# Homo sapiens PLIN3 Perilipin-3 (entries 1 to 258 of 1292)

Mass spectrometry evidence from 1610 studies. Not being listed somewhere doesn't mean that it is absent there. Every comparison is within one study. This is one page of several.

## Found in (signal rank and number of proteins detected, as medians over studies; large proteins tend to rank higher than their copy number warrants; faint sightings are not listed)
  HCA2 fibroblasts — rank 44 of 2000 (1 study)
  olfactory neuroepithelial cells — rank 59 of 2900 (1 study)
  epithelial cells — rank 62 of 2900 (1 study)
  2-cell embryo — rank 99 of 6100 (1 study)
  germinal vesicle oocytes — rank 100 of 6000 (1 study)
  mammary xenograft tumor (Homo sapiens with Mus musculus) — rank 120 of 8100 (1 study)
  skin fibroblasts — rank 85 of 3900 (8 studies, middle half 62 to 140)
  dental pulp stem cells — rank 90 of 4400 (1 study)
  skeletal muscle myotubes — rank 85 of 3400 (2 studies, 77 to 93)
  MRC-5 cells (Homo sapiens with Simian adenovirus Y25 with Severe acute respiratory syndrome coronavirus 2) — rank 110 of 5900 (1 study)
  osteoblasts — rank 130 of 7100 (1 study)
  WI-38 cells — rank 80 of 2500 (1 study)
  pericytes (Homo sapiens with Severe acute respiratory syndrome coronavirus 2) — rank 130 of 6500 (1 study)
  BJ-5ta cells — rank 130 of 6400 (1 study)
  AC16 cells (Homo sapiens with Severe acute respiratory syndrome coronavirus 2) — rank 110 of 4400 (1 study)
  synovial fibroblasts — rank 78 of 2200 (3 studies, 72 to 99)
  UT-7 cells — rank 130 of 5900 (1 study)
  Tig120 fibroblasts — rank 100 of 3500 (1 study)
  meibomian gland carcinoma cells — rank 110 of 3800 (1 study)
  trophectoderm stem cells — rank 100 of 3000 (1 study)
  pericytes (Homo sapiens with Human immunodeficiency virus 1 with Severe acute respiratory syndrome coronavirus 2) — rank 150 of 6500 (1 study)
  luminal progenitor cells — rank 150 of 5800 (1 study)
  skin organoid epidermis — rank 170 of 7100 (1 study)
  NCI-H1975 cells — rank 160 of 5500 (2 studies, 140 to 170)
  pancreatic cancer cells — rank 170 of 6300 (3 studies, 95 to 1700)
  CD34+ hematopoietic stem/progenitor cells — rank 180 of 7000 (1 study)
  myoblasts (Homo sapiens with Zika virus) — rank 120 of 3300 (1 study)
  1321N1 cells — rank 230 of 11000 (1 study)
  LM2 cells — rank 190 of 7400 (1 study)
  dermal fibroblasts — rank 170 of 5300 (10 studies, middle half 120 to 360)
  blastocyst — rank 170 of 5800 (1 study)
  prostate cancer organoids — rank 190 of 7100 (1 study)
  gingival fibroblasts (Homo sapiens with Human alphaherpesvirus 1) — rank 170 of 5200 (1 study)
  coronary artery smooth muscle cells — rank 150 of 3600 (2 studies, 130 to 160)
  hTERT-BJ-5ta fibroblasts — rank 120 of 2300 (1 study)
  fibroblasts (Homo sapiens with human cytomegalovirus) — rank 200 of 6600 (1 study)
  Patu-T cells — rank 130 of 2800 (1 study)
  AsPC-1 cells — rank 160 of 4000 (3 studies, 140 to 170)
  IMR-90 cells — rank 220 of 7500 (1 study)
  cholangiocytes — rank 220 of 7500 (1 study)
  dermal microvascular endothelial cells — rank 210 of 6700 (2 studies, 180 to 230)
  H1299 cells — rank 220 of 7300 (3 studies, 89 to 340)
  foreskin fibroblasts — rank 140 of 3000 (3 studies, 130 to 220)
  HFF-1 cells — rank 180 of 4700 (4 studies, 180 to 240)
  MRC-5 cells — rank 160 of 3500 (3 studies, 100 to 260)
  aortic smooth muscle cells — rank 190 of 5300 (1 study)
  iPSC-derived astrocytes (Homo sapiens with JC polyomavirus) — rank 230 of 7600 (1 study)
  organotypic epidermis — rank 220 of 6700 (1 study)
  Panc 10.05 cells — rank 200 of 5500 (1 study)
  myoblasts — rank 140 of 2700 (2 studies, 130 to 150)
  HK-2 cells (Homo sapiens with Severe acute respiratory syndrome coronavirus 2) — rank 180 of 4300 (1 study)
  KGN cells — rank 180 of 4100 (3 studies, 140 to 250)
  DKFZ-BT40 cells — rank 210 of 5600 (1 study)
  mature monocyte-derived dendritic cells — rank 170 of 3800 (1 study)
  oocytes — rank 120 of 1900 (1 study)
  granulosa cells — rank 180 of 4000 (4 studies, 130 to 240)
  low-grade serous ovarian carcinoma cell lines — rank 210 of 5500 (1 study)
  bone marrow mesenchymal stem cells — rank 180 of 4000 (3 studies, 120 to 220)
  OECM-1 cells — rank 240 of 6700 (1 study)
  HFF-1 cells (Homo sapiens with Human betaherpesvirus 5) — rank 210 of 5100 (1 study)
  SKOV3-IP1 cells — rank 230 of 6300 (1 study)
  peripheral blood leukocytes — rank 190 of 4100 (1 study)
  THP-1 cells (Homo sapiens with Mycobacterium marinum) — rank 160 of 3100 (1 study)
  placenta barrier model — rank 250 of 7000 (1 study)
  MCF7 and T47D cells — rank 260 of 7400 (1 study)
  myotubes — rank 150 of 2500 (3 studies, 110 to 320)
  bone marrow leukemic blasts — rank 140 of 2200 (1 study)
  H1975 cells — rank 170 of 3000 (1 study)
  SUIT-2.028 cells — rank 130 of 1700 (1 study)
  hESC-derived organoids — rank 270 of 7200 (1 study)
  Hs68 cells — rank 110 of 1200 (1 study)
  bronchial epithelial cells (Homo sapiens with Severe acute respiratory syndrome-related coronavirus) — rank 240 of 5400 (1 study)
  cancer-associated fibroblasts — rank 260 of 6700 (2 studies, 230 to 300)
  LPS141 cells — rank 260 of 6600 (1 study)
  HFFF-TERT fibroblasts — rank 270 of 6900 (2 studies, 210 to 330)
  myospheres — rank 160 of 2500 (1 study)
  U-87 MG cells — rank 240 of 5200 (4 studies, 83 to 1300)
  SK-N-SH cells (Homo sapiens with Severe acute respiratory syndrome coronavirus 2) — rank 220 of 4600 (1 study)
  bronchial epithelial cells (Homo sapiens with Severe acute respiratory syndrome coronavirus 2) — rank 240 of 5400 (1 study)
  bone marrow stromal stem cells — rank 200 of 3700 (1 study)
  HUVEC-CS cells — rank 260 of 5900 (1 study)
  cartilage chondrocytes — rank 190 of 3100 (1 study)
  HFFF-TERT fibroblasts (Homo sapiens with Vaccinia virus) — rank 290 of 6900 (2 studies, 240 to 340)
  HFF-1 cells (Homo sapiens with Monkeypox virus) — rank 190 of 3000 (1 study)
  monocyte-derived mature dendritic cells — rank 220 of 3900 (1 study)
  EGI-1 cells — rank 270 of 5800 (1 study)
  chorionic villus — rank 92 of 680 (1 study)
  HFFF2 cells — rank 290 of 6700 (1 study)
  epidermis of skin equivalent — rank 220 of 3700 (1 study)
  SQ20B cells — rank 200 of 3200 (1 study)
  SK-MEL-147 cells — rank 320 of 8000 (1 study)
  lentoid bodies — rank 340 of 8700 (1 study)
  bone marrow stromal cells — rank 190 of 2800 (2 studies, 100 to 280)
  Mono-Mac-6 cells — rank 280 of 6000 (1 study)
  mesenchymal stem cells — rank 250 of 4800 (4 studies, 110 to 1100)
  PANC-1 and stellate cell co-culture — rank 170 of 2200 (1 study)
  mesangial cells — rank 300 of 6800 (1 study)
  A1847 cells — rank 250 of 4400 (1 study)
  H1688 cells — rank 170 of 2200 (1 study)
  A-498 cells — rank 270 of 5300 (2 studies, 250 to 300)
  HCT116 cells — rank 270 of 5100 (34 studies, middle half 170 to 370)
  mature monocyte-derived dendritic cells (Homo sapiens with human herpesvirus 2) — rank 230 of 3800 (1 study)
  testicular peritubular cells — rank 190 of 2600 (2 studies, 160 to 220)
  endometrial stromal cells — rank 140 of 1300 (1 study)
  SNU-387 cells — rank 300 of 6300 (2 studies, 240 to 360)
  RPTEC/TERT1 cells — rank 220 of 3300 (2 studies, 210 to 230)
  pericytes — rank 310 of 6500 (1 study)
  NCI-H838 cells — rank 220 of 3100 (1 study)
  SK-OV-3 cells — rank 220 of 3400 (6 studies, 54 to 300)
  SCaBER cells — rank 280 of 5400 (1 study)
  monocyte-derived mature dendritic cells (Homo sapiens with Human alphaherpesvirus 1) — rank 240 of 3900 (1 study)
  jejunal mucosa — rank 310 of 6400 (1 study)
  GSC456 glioblastoma stem cells — rank 320 of 7000 (1 study)
  uterine fluid — rank 190 of 2400 (1 study)
  spleen — rank 220 of 3200 (1 study)
  hTERT RPE-1 cells — rank 330 of 7100 (3 studies, 330 to 690)
  786-O cells — rank 160 of 1600 (3 studies, 59 to 240)
  LM3 cells — rank 280 of 5300 (1 study)
  enteroids — rank 310 of 6300 (1 study)
  H4 cells — rank 280 of 5100 (1 study)
  EA.hy926 cells — rank 350 of 7900 (2 studies, 220 to 480)
  microglia — rank 340 of 7200 (1 study)
  pancreatic cancer cell lines — rank 240 of 3500 (1 study)
  intrahepatic cholangiocarcinoma cell lines — rank 200 of 2700 (1 study)
  NCH82 cells — rank 200 of 2600 (1 study)
  colon cancer cells — rank 310 of 6100 (1 study)
  OCI-AML5 cells — rank 310 of 5900 (1 study)
  jejunal enterocytes — rank 320 of 6200 (1 study)
  OVCAR-8 cells — rank 310 of 6000 (3 studies, 250 to 360)
  motor cortex — rank 220 of 3000 (1 study)
  BLM cells — rank 360 of 7700 (1 study)
  SUM159PT cells — rank 310 of 5600 (6 studies, 160 to 740)
  HFFF-TERT fibroblasts (Homo sapiens with human cytomegalovirus) — rank 320 of 5800 (1 study)
  breast milk — rank 68 of 270 (2 studies, 14 to 120)
  buccal epithelial cells — rank 88 of 440 (1 study)
  HEL cells — rank 310 of 5500 (1 study)
  BT40 cells — rank 280 of 4600 (1 study)
  ocular surface — rank 170 of 1600 (1 study)
  SNU-C5 cells (Homo sapiens with Escherichia coli) — rank 400 of 9100 (1 study)
  SCC61 cells — rank 240 of 3300 (1 study)
  bone marrow mesenchymal progenitor cells — rank 250 of 3500 (1 study)
  NCI-H1568 cells — rank 360 of 7200 (1 study)
  HPNE cells — rank 300 of 4900 (1 study)
  MIA PaCa-2 cells — rank 300 of 5100 (13 studies, middle half 240 to 330)
  ileum — rank 250 of 3500 (1 study)
  BJ fibroblasts — rank 210 of 2500 (1 study)
  HPAF-II cells — rank 220 of 2700 (3 studies, 200 to 280)
  PC-3 cells — rank 330 of 5800 (10 studies, middle half 280 to 560)
  Panc-1 cells — rank 320 of 5600 (8 studies, middle half 180 to 390)
  tumor — rank 340 of 6200 (1 study)
  naive pluripotent stem cells — rank 280 of 4300 (1 study)
  SK-N-SH cells (Homo sapiens with Japanese encephalitis virus) — rank 250 of 3200 (1 study)
  THP-1 macrophages (Homo sapiens with Vaccinia virus) — rank 370 of 7200 (1 study)
  THP-1 cells — rank 290 of 4400 (20 studies, middle half 220 to 410)
  cardiac fibroblasts — rank 250 of 3200 (2 studies, 210 to 290)
  articular chondrocytes — rank 280 of 4000 (2 studies, 220 to 340)
  bronchial epithelial cells — rank 270 of 3700 (3 studies, 230 to 330)
  SW1990 cells — rank 370 of 7000 (1 study)
  THP-1 macrophages — rank 280 of 4000 (10 studies, middle half 220 to 450)
  KARPAS-45 cells — rank 260 of 3400 (1 study)
  SGBS preadipocytes — rank 230 of 2600 (1 study)
  MM6 cells — rank 340 of 5900 (1 study)
  bone marrow mesenchymal stromal cells — rank 310 of 4800 (2 studies, 190 to 430)
  MDA-MB-231 cells — rank 290 of 4100 (38 studies, middle half 210 to 400)
  iPSC-derived myoblasts — rank 340 of 5700 (1 study)
  low-density neutrophils — rank 260 of 3200 (1 study)
  monocytes — rank 240 of 2900 (4 studies, 130 to 390)
  small intestine epithelium — rank 140 of 890 (1 study)
  N/TERT keratinocytes — rank 310 of 4700 (1 study)
  RCC4 cells — rank 360 of 6300 (1 study)
  tumor pericytes — rank 340 of 5600 (1 study)
  thymus — rank 250 of 3100 (1 study)
  ML-2 cells — rank 350 of 5800 (1 study)
  DU145 cells — rank 360 of 6200 (2 studies, 320 to 400)
  AML blasts — rank 350 of 5800 (2 studies, 260 to 440)
  MCF10A cells — rank 270 of 3400 (11 studies, middle half 220 to 580)
  RMG-1 cells — rank 230 of 2500 (1 study)
  NCI-H2030 cells — rank 350 of 5600 (2 studies, 330 to 370)
  brown adipocytes — rank 260 of 3100 (1 study)
  MOLT-4 cells — rank 350 of 5600 (2 studies, 290 to 420)
  SUIT-2 cells — rank 230 of 2300 (2 studies, 190 to 270)
  MDA-MB-436 cells — rank 190 of 1600 (1 study)
  PL45 cells — rank 240 of 2500 (1 study)
  MFM223 and MDA-MB-231 cells — rank 400 of 6900 (1 study)
  GAMG cells — rank 400 of 7000 (2 studies, 300 to 500)
  OE19 cells — rank 270 of 3200 (1 study)
  T-ALL cells — rank 420 of 7500 (1 study)
  monocyte-derived dendritic cells — rank 220 of 2100 (1 study)
  monocytes (Homo sapiens with Zika virus) — rank 260 of 2800 (1 study)
  LX-2 cells — rank 420 of 7300 (2 studies, 400 to 430)
  dermal lymphatic endothelial cells — rank 340 of 4600 (1 study)
  monocyte-derived mature dendritic cells (Homo sapiens with Human alphaherpesvirus 2) — rank 310 of 3900 (1 study)
  PNT1A cells — rank 360 of 5300 (1 study)
  triple-negative breast cancer cells — rank 240 of 2300 (1 study)
  SK-N-SH cells (Homo sapiens with West Nile virus) — rank 280 of 3200 (1 study)
  LS1034 cells — rank 450 of 7900 (1 study)
  BT-20 cells — rank 390 of 6000 (2 studies, 300 to 490)
  lung microvascular endothelial cells — rank 340 of 4600 (1 study)
  kidney tubular epithelial cells — rank 490 of 9200 (1 study)
  leukemic stem/progenitor cells — rank 450 of 7800 (1 study)
  mature monocyte-derived dendritic cells (Homo sapiens with human herpesvirus 1) — rank 310 of 3800 (1 study)
  menstrual blood-derived mesenchymal stem cells — rank 180 of 1300 (1 study)
  monocyte-derived macrophages — rank 340 of 4300 (9 studies, middle half 300 to 520)
  melanoma tumor — rank 270 of 2700 (1 study)
  hepatocyte-like cells — rank 290 of 3300 (1 study)
  HFFF-TERT fibroblasts (Homo sapiens with Human betaherpesvirus 5) — rank 430 of 7000 (2 studies, 360 to 490)
  UPMM2 cells — rank 280 of 3000 (1 study)
  VL-17A cells — rank 400 of 6100 (1 study)
  Hs 578T cells — rank 390 of 5600 (2 studies, 330 to 440)
  BT12 cells — rank 250 of 2400 (1 study)
  glioblastoma tumor — rank 290 of 3100 (1 study)
  RD cells — rank 450 of 7700 (2 studies, 440 to 470)
  HCCLM3 cells — rank 400 of 5800 (1 study)
  MD55A3 cells — rank 460 of 7700 (1 study)
  BEAS-2B cells — rank 370 of 5100 (2 studies, 210 to 540)
  WM239A cells — rank 440 of 7200 (1 study)
  U937 cells — rank 380 of 5400 (6 studies, 230 to 430)
  143B cells — rank 350 of 4500 (1 study)
  MelJuSo cells — rank 370 of 5000 (2 studies, 150 to 600)
  HepAD38 cells — rank 350 of 4400 (1 study)
  MV4-11 cells — rank 420 of 6300 (6 studies, 240 to 590)
  Capan-2 cells — rank 260 of 2400 (3 studies, 260 to 380)
  peripheral blood leukemia cells — rank 400 of 5600 (3 studies, 310 to 420)
  HFFF2 cells (Homo sapiens with Human betaherpesvirus 5) — rank 440 of 6800 (1 study)
  intestinal organoid monolayers (Homo sapiens with microbial community) — rank 430 of 6300 (1 study)
  oral squamous cell carcinoma tissue — rank 220 of 1700 (1 study)
  OKF6/TERT1 cells — rank 350 of 4100 (1 study)
  testis — rank 340 of 3900 (2 studies, 220 to 450)
  pancreatic tumor — rank 390 of 5100 (4 studies, 230 to 510)
  H441 cells — rank 470 of 7600 (3 studies, 470 to 980)
  tear fluid and conjunctival cells — rank 180 of 1100 (1 study)
  SK-HEP-1 cells — rank 330 of 3600 (1 study)
  head and neck squamous cell carcinoma tumor — rank 520 of 9200 (1 study)
  giant cell tumor of bone cells — rank 460 of 7000 (1 study)
  ERα-CALUX cells — rank 370 of 4700 (1 study)
  adipose-derived stem cells — rank 300 of 3100 (1 study)
  SCC13 cells — rank 360 of 4400 (1 study)
  LNCaP AI cells — rank 450 of 6700 (1 study)
  BT-549 cells — rank 420 of 5900 (4 studies, 300 to 750)
  OCI-AML2 cells — rank 400 of 5200 (2 studies, 330 to 460)
  bronchoalveolar lavage fluid (Homo sapiens with Severe acute respiratory syndrome coronavirus 2) — rank 150 of 720 (1 study)
  Kasumi-1 cells — rank 370 of 4500 (3 studies, 320 to 470)
  HMC3 cells — rank 500 of 8100 (2 studies, 430 to 570)
  SNU-C5 cells — rank 500 of 8000 (1 study)
  peripheral blood AML blasts — rank 420 of 5500 (1 study)
  HEL92.1.7 cells — rank 430 of 5800 (1 study)
  renal proximal tubular epithelial cells (Homo sapiens with BK polyomavirus) — rank 490 of 7500 (1 study)
  cortex-derived Silk-Ovarioids — rank 140 of 580 (1 study)
  SNU-475 cells — rank 180 of 1000 (1 study)
  cytotrophoblast progenitor cells — rank 310 of 2900 (1 study)
  HGEK-16 gingival keratinocytes (Homo sapiens with Aggregatibacter aphrophilus) — rank 330 of 3300 (1 study)
  DAOY cells — rank 440 of 5900 (2 studies, 380 to 500)
  trophectoderm-like cells — rank 530 of 8600 (1 study)
  Ewing sarcoma cells — rank 490 of 7300 (1 study)
  renal proximal tubular epithelial cells — rank 500 of 7500 (1 study)
  RPE1 cells — rank 320 of 3000 (6 studies, 180 to 910)
  esophagus — rank 340 of 3400 (5 studies, 150 to 2000)
  HMEC-1 cells — rank 340 of 3300 (1 study)